== Left ventricular proteome in human Barth syndrome compared with non-failing donor hearts ==

Barth syndrome is an X-linked disorder caused by variants in TAFAZZIN, a transacylase that remodels monolysocardiolipin into mature cardiolipin, the signature lipid of the inner mitochondrial membrane. Loss of mature cardiolipin destabilises respiratory chain complexes and causes cardiomyopathy, often severe enough to need early heart transplantation. Left ventricular tissue from boys with the syndrome, taken at transplantation or autopsy, was compared with hearts from adult non-failing donors of both sexes, using label-free DIA-PASEF proteomics after a combined metabolite, lipid and protein extraction.

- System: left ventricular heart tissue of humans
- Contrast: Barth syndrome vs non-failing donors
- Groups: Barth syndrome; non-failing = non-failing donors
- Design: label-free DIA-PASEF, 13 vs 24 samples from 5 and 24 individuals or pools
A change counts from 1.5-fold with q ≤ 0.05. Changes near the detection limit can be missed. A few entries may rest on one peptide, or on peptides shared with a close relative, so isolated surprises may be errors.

Of 1905 proteins compared, 40 were higher and 88 lower in “Barth syndrome” than in “non-failing”.

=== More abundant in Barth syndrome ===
- PHGDH: 5.7x, q=0.0007
- H2BC11/H2BC17/H2BC3/…: 3.6x, q=0.002
- SHMT2: 3.5x, q=0.002
- GARS1: 2.5x, q=0.03
- H1-5: 2.5x, q=0.02
- SARS1: 2.3x, q=0.003
- CACNA2D1: 2.1x, q=0.0002
- NPM1: 2.1x, q=0.001
- H1-10: 2x, q=0.02
- MAP4: 1.9x, q=0.001
- HDGFL3: 1.9x, q=0.01
- ISOC2: 1.9x, q=0.0004
- TUBB6: 1.9x, q=0.02
- ANP32A/ANP32CP: 1.9x, q=0.02
- SGCE: 1.9x, q=0.02
- TIMM8B: 1.8x, q=0.03
- HSPA9: 1.8x, q=9e-05
- H2AC4/H2AC11/H2AC7/…: 1.8x, q=0.02
- EHD3: 1.8x, q=0.01
- RTN4: 1.7x, q=0.004
- H2BC12/H2BC11/H2BC17/…: 1.7x, q=0.02
- MYL12B/MYL12A: 1.7x, q=0.03
- DPYSL3: 1.7x, q=0.04
- LONP1: 1.7x, q=0.01
- LEMD2: 1.6x, q=0.02
- HOOK3: 1.6x, q=0.02
- PABPC1/PABPC1L: 1.6x, q=0.02
- BLTP3A: 1.6x, q=0.01
- H4C1: 1.6x, q=0.04
- SUB1: 1.6x, q=0.04
- TRAP1: 1.6x, q=0.04
- HP1BP3: 1.6x, q=0.02
- MACROH2A1: 1.6x, q=0.01
- ECI1: 1.5x, q=0.007
- RBM8A: 1.5x, q=0.02
- SNU13: 1.5x, q=0.01
- CTNNA2/CTNNA1: 1.5x, q=0.02
- SRP14: 1.5x, q=0.04
- CTNNA1: 1.5x, q=0.05

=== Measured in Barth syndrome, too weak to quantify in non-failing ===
- ARG2: 13/13 replicates

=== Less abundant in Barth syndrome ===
- PTGDS: 6x, q=0.0002
- NDUFA13: 4.5x, q=4e-06
- NDUFB4: 4.2x, q=3e-06
- NDUFB7: 4.1x, q=5e-05
- NDUFB10: 3.9x, q=3e-05
- NDUFA9: 3.9x, q=3e-05
- NDUFB3: 3.9x, q=3e-06
- NDUFB1: 3.9x, q=0.0001
- MDC1: 3.8x, q=0.01
- NDUFA12: 3.8x, q=7e-06
- NDUFB9: 3.8x, q=3e-05
- NDUFV2: 3.7x, q=5e-05
- NDUFB11: 3.6x, q=3e-05
- NDUFA2: 3.6x, q=4e-05
- IFT70B: 3.6x, q=0.03
- NDUFS5: 3.5x, q=3e-05
- NDUFB6: 3.5x, q=7e-06
- BMP2K: 3.5x, q=6e-05
- NDUFB8: 3.5x, q=3e-06
- NDUFS1: 3.4x, q=3e-05
- NDUFA5: 3.3x, q=6e-05
- NDUFS8: 3.3x, q=3e-05
- CKB: 3.2x, q=0.0002
- NDUFA7: 3.2x, q=0.0002
- NDUFA10: 3.2x, q=7e-06
- NDUFS3: 3x, q=4e-05
- NDUFA6: 3x, q=1e-05
- COQ8A: 2.9x, q=7e-05
- NDUFV1: 2.9x, q=0.0002
- EPPK1: 2.9x, q=0.03
- NDUFS6: 2.8x, q=0.002
- NDUFB5: 2.8x, q=6e-05
- CKM/CKB: 2.8x, q=0.0006
- NDUFS4: 2.8x, q=0.0005
- NDUFA8: 2.7x, q=0.001
- COQ9: 2.7x, q=0.0002
- NDUFA11: 2.7x, q=2e-05
- PDLIM3: 2.6x, q=0.002
- CHCHD10: 2.6x, q=0.04
- LRG1: 2.6x, q=0.005
- SERPINA3: 2.6x, q=0.03
- COQ6: 2.5x, q=0.0002
- NDUFC1: 2.4x, q=0.001
- SLC26A6: 2.4x, q=7e-05
- ATP5F1D: 2.4x, q=0.002
- ENO3: 2.4x, q=0.001
- ATP5PO: 2.3x, q=9e-05
- ATP5MG: 2.3x, q=0.0004
- ATP5PB: 2.2x, q=0.0001
- MT-ND3: 2.1x, q=0.006
- ARHGEF26: 2.1x, q=0.0003
- ATP5PD: 2.1x, q=0.003
- SMTN: 2.1x, q=0.04
- COQ7: 2.1x, q=0.0003
- MRPS18B: 2.1x, q=0.02
- ATP5ME: 2.1x, q=0.0002
- NDUFS2: 2.1x, q=5e-05
- ATP5F1B: 2.1x, q=0.0003
- COQ3: 2.1x, q=0.0002
- NDUFAB1: 2.1x, q=0.02
- AK1: 2x, q=0.0003
- ACADVL: 2x, q=0.005
- ATP5F1C: 2x, q=0.01
- FAM162A: 2x, q=0.0001
- MB: 1.9x, q=0.007
- BCL2L13: 1.9x, q=0.01
- ANXA3: 1.9x, q=0.003
- GSTM1/GSTM2/GSTM4: 1.9x, q=0.01
- ATP5MF: 1.8x, q=0.002
- COQ5: 1.8x, q=0.001
- TEKT5: 1.8x, q=0.02
- PPIL1: 1.8x, q=0.005
- NDUFAF2: 1.8x, q=0.002
- PBXIP1: 1.7x, q=0.01
- BDH1: 1.7x, q=0.04
- CHCHD2/CHCHD2P9: 1.7x, q=0.04
- TMEM65: 1.7x, q=0.03
- LGALS3: 1.7x, q=0.04
- FUNDC2: 1.7x, q=0.003
- IDH2: 1.6x, q=0.02
- CYB5A: 1.6x, q=0.008
- SDHB: 1.6x, q=0.006
- ATP5MK: 1.6x, q=0.02
- PGAM2/PGAM1: 1.6x, q=0.02
- SERPINB6: 1.6x, q=0.02
- NENF: 1.6x, q=0.04
- COX7A2: 1.5x, q=0.04

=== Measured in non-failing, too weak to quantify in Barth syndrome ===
- NDUFC2/NDUFC2-KCTD14: 21/24 replicates

The decreased side is dominated by complex I subunits (NDUFA, NDUFB, NDUFS and NDUFV families), together with coenzyme Q biosynthesis proteins COQ8A and COQ3 and some ATP synthase subunits. This fits destabilisation of the respiratory chain without its cardiolipin. Enzymes of serine and one-carbon metabolism (PHGDH, SHMT2) and the tRNA synthetases GARS1 and SARS1 rise, a pattern typical of the mitochondrial stress response. The patient group consists of triplicate preparations from only five individuals, so the replicates are repeats and not independent patients. Patients were children with end-stage disease while controls were adults of both sexes with non-failing hearts, so some differences may reflect age, heart failure in general or post-mortem sampling rather than the syndrome itself.